# OCRL Inositol polyphosphate 5-phosphatase OCRL, Homo sapiens [Q01968] (entries 1 to 263 of 527)

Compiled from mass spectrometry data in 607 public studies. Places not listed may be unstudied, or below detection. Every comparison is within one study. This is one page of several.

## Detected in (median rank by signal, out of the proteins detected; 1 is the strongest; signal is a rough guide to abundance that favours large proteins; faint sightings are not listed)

* perirhinal cortex	#460 of 4900 (1 study)
* iPSC-derived midbrain progenitor cells	#740 of 6700 (1 study)
* MelJuSo cells	#820 of 6700 (1 study)
* prefrontal cortex	#940 of 8500 (1 study)
* CA1 region of hippocampus	#890 of 5300 (1 study)
* urothelial cells	#1100 of 7500 (1 study)
* CHME3 cells	#760 of 3800 (1 study)
* iPSC-derived cortical neurons	#880 of 4600 (1 study)
* urothelial cells (Homo sapiens with BK polyomavirus)	#1100 of 7500 (1 study)
* LM2 cells	#1200 of 7400 (1 study)
* GSC456 glioblastoma stem cells	#1200 of 7000 (1 study)
* D283 Med cells	#1400 of 9600 (1 study)
* entorhinal cortex	#1000 of 4800 (1 study)
* renal proximal tubular epithelial cells (Homo sapiens with BK polyomavirus)	#1300 of 7500 (1 study)
* renal proximal tubular epithelial cells	#1300 of 7500 (1 study)
* COR-L24 cells	#1400 of 8500 (1 study)
* prostate tumor orthograft (Homo sapiens with Mus musculus)	#840 of 3000 (1 study)
* HFFF2 cells (Homo sapiens with Human betaherpesvirus 5)	#1300 of 6800 (1 study)
* MRC-5 cells (Homo sapiens with Simian adenovirus Y25 with Severe acute respiratory syndrome coronavirus 2)	#1200 of 5900 (1 study)
* MCF7 and T47D cells	#1400 of 7400 (1 study)
* Flp-In T-REx 293 cells	#1500 of 8300 (1 study)
* cortical organoids	#1200 of 4900 (4 studies, 740 to 1300)
* SNU-423 cells	#1400 of 6600 (1 study)
* NCI-H929 cells	#1600 of 8500 (1 study)
* MNT-1 cells	#1300 of 5800 (2 studies)
* pancreatic cancer cells	#1500 of 7000 (2 studies, 1400 to 1600)
* Hep3B2.1-7 cells	#1400 of 6600 (1 study)
* ovarian clear cell carcinoma cells	#1400 of 6100 (1 study)
* osteosarcoma cells	#1500 of 7100 (1 study)
* HCCLM3 cells	#1400 of 5800 (1 study)
* osteoblasts	#1600 of 7100 (1 study)
* A549-hACE2 cells (Homo sapiens with Severe acute respiratory syndrome coronavirus 2)	#1500 of 6700 (1 study)
* foreskin fibroblasts	#1600 of 7200 (1 study)
* BT-20 cells	#1700 of 8100 (1 study)
* decidua	#820 of 1900 (1 study)
* A549-hACE2 cells	#1600 of 6700 (1 study)
* cholangiocytes	#1700 of 7500 (1 study)
* hippocampal graft (Homo sapiens with Mus musculus)	#1700 of 7600 (1 study)
* LS180 cells	#2100 of 11000 (1 study)
* mesangial cells	#1700 of 6800 (1 study)
* A-498 cells	#1800 of 7400 (1 study)
* T24 cells	#1800 of 7700 (2 studies, 1100 to 2600)
* cultured cancer cells	#1900 of 8300 (1 study)
* placenta barrier model	#1800 of 7000 (1 study)
* bone marrow mesenchymal stem cells	#1800 of 7100 (1 study)
* SCaBER cells	#1600 of 5400 (1 study)
* testis	#1400 of 3900 (2 studies, 1100 to 1600)
* NCI-H1568 cells	#1900 of 7200 (1 study)
* dermal microvascular endothelial cells	#1800 of 6700 (2 studies, 1300 to 2300)
* HFFF2 cells	#1800 of 6700 (1 study)
* embryoid bodies	#1900 of 7200 (1 study)
* A549 cells (Homo sapiens with Simian adenovirus Y25 with Severe acute respiratory syndrome coronavirus 2)	#1800 of 6400 (1 study)
* kidney tubular epithelial cells	#2200 of 9200 (1 study)
* SNU-C5 cells (Homo sapiens with Escherichia coli)	#2200 of 9100 (1 study)
* BT-549 cells	#1800 of 5900 (4 studies, 1000 to 2700)
* medulloblastoma tumor	#2100 of 8300 (1 study)
* cultured breast cell line	#1900 of 6900 (1 study)
* HFFF-TERT fibroblasts (Homo sapiens with Human betaherpesvirus 5)	#1900 of 7000 (2 studies, 1800 to 2100)
* HEK293 Flp-In cells	#2100 of 8400 (1 study)
* temporal cortex	#1600 of 4800 (2 studies, 1500 to 1700)
* prostate cancer organoids	#2000 of 7100 (1 study)
* colon submucosa/wall	#1300 of 3000 (1 study)
* iPSC-derived neural cells	#2200 of 8300 (1 study)
* SNU-C5 cells	#2100 of 8000 (1 study)
* ARPE-19 cells	#2200 of 8300 (1 study)
* cerebral organoids	#1900 of 6500 (6 studies, 880 to 3300)
* pancreatic neuroendocrine neoplasm	#2000 of 7000 (1 study)
* pancreatic islets	#1800 of 5200 (2 studies)
* NB1 cells	#2300 of 8300 (2 studies, 1800 to 2800)
* fibroblasts (Homo sapiens with human cytomegalovirus)	#2000 of 6600 (1 study)
* MDA-MB-468 cells	#2100 of 6700 (3 studies, 1400 to 2200)
* soleus muscle	#1900 of 5800 (1 study)
* tumor pericytes	#1900 of 5600 (1 study)
* pancreatic stroma	#1900 of 5300 (1 study)
* giant cell tumor of bone cells	#2200 of 7000 (1 study)
* glioblastoma cells	#2200 of 7200 (3 studies, 1700 to 3200)
* MRC-5 cells	#1800 of 4700 (2 studies, 1200 to 2400)
* MDA-MB-231 cells	#2000 of 6000 (18 studies, middle half 1900 to 2700)
* cultured adipocytes	#2000 of 6000 (1 study)
* hippocampus	#1700 of 4200 (3 studies, 1100 to 1700)
* DAOY cells	#2200 of 7000 (1 study)
* HPAC cells	#2100 of 6100 (1 study)
* AsPC-1 cells	#2200 of 6700 (1 study)
* granulosa cells	#2000 of 5700 (1 study)
* MIA PaCa-2 cells	#2100 of 6100 (8 studies, middle half 1900 to 3200)
* TT cells	#2400 of 8100 (1 study)
* iPSC-derived dopaminergic neurons	#2500 of 8800 (1 study)
* high-grade glioma	#1800 of 4600 (1 study)
* valve interstitial cells	#2400 of 7600 (1 study)
* THP-1 macrophages (Homo sapiens with Vaccinia virus)	#2300 of 7200 (1 study)
* T-REx-293 cells	#2300 of 7100 (2 studies, 2300 to 2400)
* BE(2)-C cells	#2100 of 5400 (2 studies, 1200 to 2900)
* blood platelets	#1700 of 3700 (2 studies, 1400 to 2000)
* mesenchymal stem cells	#2300 of 6900 (2 studies, 1700 to 2900)
* 1BR3-hTERT cells	#2400 of 7400 (1 study)
* lung	#2600 of 8800 (3 studies, 2000 to 5100)
* frontal cortex	#2000 of 5100 (2 studies, 1900 to 2100)
* LX-2 cells	#2400 of 7300 (2 studies, 1800 to 3000)
* KCNR cells	#2600 of 8700 (1 study)
* induced neurons	#2200 of 5900 (5 studies, 1200 to 2900)
* TIG-3 cells	#2300 of 6700 (1 study)
* GAMG cells	#2400 of 7000 (2 studies, 2100 to 2700)
* K029A cells	#2300 of 6600 (1 study)
* BxPC-3 cells	#1700 of 3400 (2 studies)
* iPSC-derived neurons	#2400 of 6900 (5 studies, 1600 to 3500)
* HFFF-TERT fibroblasts	#2400 of 6900 (2 studies, 2200 to 2700)
* SH-SY5Y cells	#2500 of 7500 (12 studies, middle half 2100 to 3000)
* medulloblastoma	#2600 of 7700 (2 studies, 2100 to 3100)
* GP2d cells	#2300 of 6200 (1 study)
* RMG-1 cells	#1500 of 2500 (1 study)
* HFFF-TERT fibroblasts (Homo sapiens with Vaccinia virus)	#2500 of 6900 (2 studies, 2200 to 2700)
* OE33 cells	#2000 of 4600 (2 studies, 1700 to 2300)
* HEK293 cells	#2500 of 7000 (34 studies, middle half 1800 to 3000)
* Ishikawa cells	#2500 of 6800 (1 study)
* MDA-MB-231-LM2 cells	#2300 of 5600 (1 study)
* coronary artery smooth muscle cells	#1900 of 4000 (1 study)
* Panc-1 cells	#2400 of 6600 (5 studies, 2000 to 3100)
* colorectal cancer organoids	#2400 of 6300 (2 studies)
* iPSC-derived astrocytes	#2500 of 6900 (3 studies, 1200 to 3700)
* NIH:OVCAR-3 cells	#2100 of 4900 (1 study)
* glioblastoma tumor	#1700 of 3100 (1 study)
* RKO cells	#2500 of 7000 (5 studies, 1100 to 3100)
* middle temporal gyrus	#1700 of 3200 (1 study)
* stem cell-derived cerebral organoids	#2300 of 5600 (1 study)
* PC-3 cells	#2500 of 6600 (8 studies, middle half 2300 to 2600)
* SKOV3-IP1 cells	#2400 of 6300 (1 study)
* HAP1 cells	#2600 of 7100 (10 studies, middle half 2200 to 2900)
* PNT1A cells	#2300 of 5300 (1 study)
* hepatic stellate cells	#2500 of 6400 (1 study)
* MCF-7 cells	#2600 of 7200 (15 studies, middle half 2200 to 2900)
* A549 cells (Homo sapiens with Severe acute respiratory syndrome coronavirus 2)	#2400 of 6000 (2 studies, 2100 to 2700)
* MAST109 cells	#2900 of 8700 (1 study)
* VCaP cells	#2500 of 6300 (2 studies)
* HaCaT cells (Homo sapiens with Human alphaherpesvirus 1)	#2400 of 5800 (1 study)
* A549 cells	#2600 of 6900 (19 studies, middle half 2300 to 3100)
* SK-MEL-28 cells	#3300 of 11000 (1 study)
* 2-cell embryo	#2500 of 6100 (1 study)
* Flp-In 293 cells	#2800 of 7700 (1 study)
* cerebral cortex	#2300 of 5500 (4 studies, 1300 to 2400)
* mammary epithelial and breast cancer cell lines	#2100 of 4300 (1 study)
* Ewing sarcoma cells	#2700 of 7300 (1 study)
* hTERT RPE-1 cells	#2800 of 7800 (2 studies, 1800 to 3800)
* U251 cells	#2600 of 6600 (2 studies, 2500 to 2700)
* brain organoids (Homo sapiens with Oropouche virus)	#2300 of 5200 (1 study)
* A549 cells (Homo sapiens with Influenza B virus)	#2300 of 5300 (1 study)
* HT-29 cells	#2900 of 8300 (4 studies, 1300 to 4600)
* iPSC-derived neuronal cells	#2800 of 7600 (1 study)
* pericytes	#2600 of 6500 (1 study)
* colon mucosa	#2100 of 4200 (1 study)
* bone marrow mesenchymal stromal cells	#2500 of 5800 (1 study)
* synovial fibroblasts	#2500 of 6000 (1 study)
* pheochromocytoma cells	#2000 of 3600 (1 study)
* SK-OV-3 cells	#2300 of 4900 (2 studies, 2200 to 2300)
* paraganglioma	#1900 of 3500 (1 study)
* Merkel cell carcinoma xenograft tumor (Homo sapiens with Mus musculus)	#3400 of 11000 (1 study)
* motor cortex	#1800 of 3000 (1 study)
* HT-1080 cells	#3100 of 8500 (2 studies, 2900 to 3200)
* NCI-H660 cells	#3200 of 9500 (1 study)
* Calu-3 cells (Homo sapiens with Severe acute respiratory syndrome coronavirus 2)	#2900 of 7400 (4 studies, 1900 to 3700)
* retinal pigment epithelium	#2800 of 7100 (1 study)
* fibroblasts (Homo sapiens with Human betaherpesvirus 5)	#2800 of 6900 (1 study)
* olfactory bulb	#1900 of 3300 (1 study)
* SW480 cells	#2800 of 6900 (7 studies, 2500 to 3400)
* OVSAHO cells	#2400 of 5000 (1 study)
* dentate gyrus	#2300 of 4900 (1 study)
* SK-BR-3 cells	#2500 of 5700 (2 studies, 2400 to 2700)
* sensorimotor cortex	#1900 of 3200 (1 study)
* adrenal gland	#2800 of 6900 (2 studies, 2800 to 2900)
* luminal progenitor cells	#2600 of 5800 (1 study)
* trophectoderm-like cells	#3200 of 8600 (1 study)
* Hs 578T cells	#2600 of 5600 (2 studies, 2200 to 2900)
* LNCaP AI cells	#2800 of 6700 (1 study)
* breast tumor	#2800 of 6700 (1 study)
* midbrain organoids	#2700 of 6300 (1 study)
* U-87 MG cells	#3000 of 7400 (3 studies, 210 to 4700)
* colon organoids	#2500 of 5400 (2 studies, 2100 to 3000)
* PC-3 and PC-3M cells	#1800 of 2600 (1 study)
* white matter	#2900 of 6900 (1 study)
* KBM-7 cells	#3000 of 7500 (1 study)
* cerebellum	#2100 of 3700 (2 studies, 2000 to 2200)
* QH cells	#2100 of 3500 (1 study)
* sperm	#2500 of 5000 (3 studies, 2000 to 3300)
* Mast97 cells	#3300 of 8700 (1 study)
* brainstem	#2200 of 4000 (1 study)
* iPSC-derived midbrain dopaminergic neurons	#2900 of 6800 (2 studies, 2200 to 3500)
* bone marrow plasma cells	#2700 of 5900 (1 study)
* pancreas	#2800 of 6300 (2 studies, 1600 to 4000)
* HEK293T cells	#2600 of 5700 (34 studies, middle half 2000 to 3100)
* telencephalic organoids	#2700 of 5900 (1 study)
* HFF-1 cells	#3000 of 7200 (2 studies, 2700 to 3200)
* NCI-H292 cells	#2700 of 6000 (1 study)
* Purkinje cells	#2100 of 3400 (1 study)
* pancreatic tumor	#3200 of 8200 (2 studies, 3200 to 3300)
* 1321N1 cells	#3700 of 11000 (1 study)
* glioma stem cells	#3300 of 8500 (2 studies, 2000 to 4600)
* iPSC-derived endothelial cells	#2900 of 6700 (1 study)
* liver sinusoidal endothelial cells	#3000 of 6800 (1 study)
* proximal tubular epithelial cells	#2900 of 6400 (1 study)
* premotor cortex	#2200 of 3700 (1 study)
* substantia nigra	#2600 of 5000 (2 studies, 2100 to 3000)
* PSN1 cells	#3400 of 8900 (1 study)
* neuroepithelial stem cells	#2100 of 3200 (1 study)
* KURAMOCHI cells	#2600 of 5100 (1 study)
* embryonic stem cells	#3100 of 7200 (5 studies, 3000 to 3500)
* 22Rv1 cells	#2900 of 6300 (4 studies, 1900 to 3800)
* kidney	#2900 of 6400 (1 study)
* lung microvascular endothelial cells	#2500 of 4600 (1 study)
* A2780 cells	#3100 of 7300 (3 studies, 2600 to 3800)
* 293T cells	#3200 of 7600 (1 study)
* SK-N-BE(2) cells	#3000 of 6600 (2 studies, 2800 to 3200)
* LNCaP cells	#2900 of 6300 (5 studies, 2200 to 3600)
* cancer-associated fibroblasts	#3000 of 6700 (2 studies, 2500 to 3500)
* OVCAR-3 cells	#3400 of 8700 (2 studies, 3200 to 3600)
* JHOC-5 cells	#3000 of 6900 (2 studies, 2300 to 3800)
* BJ-5ta cells	#3000 of 6400 (1 study)
* JJN-3 cells	#3400 of 8400 (1 study)
* 293T cells (Homo sapiens with Severe acute respiratory syndrome coronavirus 2)	#3200 of 7600 (1 study)
* pericytes (Homo sapiens with Human immunodeficiency virus 1 with Severe acute respiratory syndrome coronavirus 2)	#3000 of 6500 (1 study)
* H441 cells	#3300 of 7700 (2 studies, 3100 to 3400)
* colon goblet cells	#3000 of 6800 (1 study)
* T47D cells	#2900 of 6200 (2 studies, 2500 to 3300)
* U937 cells	#3000 of 6400 (3 studies, 1800 to 3500)
* MEL202 R625G-DEG cells	#3300 of 7900 (1 study)
* Huh7 cells (Homo sapiens with Severe acute respiratory syndrome coronavirus 2)	#3200 of 7600 (1 study)
* HFFF-TERT fibroblasts (Homo sapiens with human cytomegalovirus)	#2800 of 5800 (1 study)
* induced pluripotent stem cells	#3300 of 7800 (11 studies, middle half 2800 to 3900)
* CaOV3 cells	#2600 of 5000 (1 study)
* tumor	#3000 of 6200 (1 study)
* H1299 cells	#3200 of 7500 (2 studies, 2500 to 4000)
* AC16 cells	#3000 of 6500 (2 studies, 2200 to 3900)
* brain	#2700 of 5100 (3 studies, 2500 to 4300)
* Huh7 cells (Homo sapiens with MERS coronavirus)	#3100 of 6900 (1 study)
* organotypic epidermis	#3100 of 6700 (1 study)
* limbal epithelial stem cells	#2400 of 4100 (1 study)
* gingival fibroblasts (Homo sapiens with Human alphaherpesvirus 1)	#2700 of 5200 (1 study)
* LS1034 cells	#3400 of 7900 (1 study)
* craniopharyngioma	#2300 of 3600 (1 study)
* pericytes (Homo sapiens with Severe acute respiratory syndrome coronavirus 2)	#3100 of 6500 (1 study)
* germinal vesicle oocytes	#3000 of 6000 (1 study)
* skin fibroblasts	#2900 of 5700 (3 studies, 2600 to 3800)
* MFM223 and MDA-MB-231 cells	#3200 of 6900 (1 study)
* iPSC-derived cardiac cells	#3200 of 6800 (1 study)
* exocrine pancreas parenchyma	#2900 of 5900 (1 study)
* EBC-1 cells	#3200 of 7100 (1 study)
* OV81.2 cells	#3300 of 7200 (1 study)
* lentoid bodies	#3600 of 8700 (1 study)
* N/TERT keratinocytes	#2600 of 4700 (1 study)
* differentiated neurons	#2200 of 3200 (1 study)
* MCF10A cells	#3300 of 7300 (4 studies, 2800 to 3500)
* Caco-2 cells (Homo sapiens with Severe acute respiratory syndrome coronavirus 2)	#3100 of 6300 (2 studies, 2400 to 3800)
* A549 cells (Homo sapiens with Human adenovirus C serotype 5)	#2900 of 5600 (1 study)
* A549 cells (Homo sapiens with Influenza A virus)	#3300 of 7100 (4 studies, 2200 to 3500)
* RPTEC/TERT1 cells	#2500 of 4000 (1 study)
* neural stem cells	#3600 of 8400 (2 studies, 3000 to 4200)
* coronary artery endothelial cells	#2700 of 4800 (1 study)
* Expi293F cells	#2300 of 3400 (1 study)
* fibroblasts	#3300 of 7000 (4 studies, 2600 to 3900)
* HUVEC-CS cells	#3000 of 5900 (1 study)
* cancer cell lines	#3300 of 6900 (2 studies, 2800 to 3800)
* SK-HEP-1 cells	#2400 of 3600 (1 study)
* OVCAR-8 cells	#3200 of 6300 (2 studies, 2500 to 3800)
* EA.hy926 cells	#3500 of 7900 (2 studies, 2700 to 4300)
* NCI-H1975 cells	#3500 of 7900 (1 study)